**PE 33:0**

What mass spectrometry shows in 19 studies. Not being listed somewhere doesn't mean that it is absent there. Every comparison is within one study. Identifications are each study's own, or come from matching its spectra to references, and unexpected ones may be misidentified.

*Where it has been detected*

- blood plasma (Homo sapiens) | 3 studies
- Huh-7 Lok cells (Homo sapiens) | 2 studies
- kidney (Mus musculus) | 2 studies
- blood plasma (Mus musculus) | 2 studies
- sciatic nerve (Mus musculus) | 2 studies
- eggs (Aedes albopictus) | 1 study
- Huh7 cells (Homo sapiens) | 1 study
- blood serum (Homo sapiens) | 1 study
- subcutaneous adipose tissue (Homo sapiens) | 1 study
- GSC 8-11 cells (Homo sapiens) | 1 study
- pancreatic cyst fluid (Homo sapiens) | 1 study
- 22Rv1 cells (Homo sapiens) | 1 study
- umbilical cord blood plasma (Homo sapiens) | 1 study
- cord blood plasma (Homo sapiens) | 1 study
- feces (Mus musculus) | 1 study
- retina (Mus musculus) | 1 study
- dorsal root ganglion (Mus musculus) | 1 study
- macrophages (Mus musculus) | 1 study
- skeletal muscle (Mus musculus) | 1 study
- cecum (Mus musculus with Bacteroides thetaiotaomicron) | 1 study
- distal colon (Rattus norvegicus) | 1 study

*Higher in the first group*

- spt deletion vs wild type, in Bacteroides thetaiotaomicron VPI-5482 cultures grown in minimal medium with lactose: 1.8-fold (n=3)

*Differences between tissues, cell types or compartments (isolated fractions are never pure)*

- cord blood vs first trimester maternal plasma, in Homo sapiens: 2.2-fold higher (n=44)